Schizosaccharomyces pombe SPAC23D3.17, Uncharacterized protein C23D3.17

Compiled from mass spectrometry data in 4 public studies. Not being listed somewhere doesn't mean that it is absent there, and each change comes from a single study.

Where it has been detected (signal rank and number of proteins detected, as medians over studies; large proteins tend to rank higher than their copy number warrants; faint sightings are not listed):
- cultured cells  no. 1900 of 3000 (2 studies, 1500 to 2400)

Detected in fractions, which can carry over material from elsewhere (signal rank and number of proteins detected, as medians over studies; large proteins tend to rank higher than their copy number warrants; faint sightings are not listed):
- cultured cells, culture medium  no. 680 of 2800 (1 study)

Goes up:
- phosphate-free medium for 4 h vs before starvation — Schizosaccharomyces pombe whole-cell lysates — 1.4-fold
- phosphate-free medium for 8 h vs before starvation — Schizosaccharomyces pombe whole-cell lysates — 2.5-fold
- phosphate-free medium for 12 h vs before starvation — Schizosaccharomyces pombe whole-cell lysates — 2.8-fold
- phosphate-free medium for 24 h vs before starvation — Schizosaccharomyces pombe whole-cell lysates — 3.6-fold

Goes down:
- phosphate starvation for 12 h vs phosphate-replete medium — culture medium of Schizosaccharomyces pombe cells grown in defined synthetic medium for 12 h — 1.8-fold (n=3)